Neurospora crassa ipp-1 (Inorganic pyrophosphatase)

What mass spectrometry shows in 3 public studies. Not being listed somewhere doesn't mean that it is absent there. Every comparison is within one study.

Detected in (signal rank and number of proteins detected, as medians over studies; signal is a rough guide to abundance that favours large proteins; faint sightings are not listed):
- cultured cells; #140 of 3200 (2 studies, 120 to 160)
- conidia; #160 of 3600 (1 study)
- mycelium; #160 of 3600 (1 study)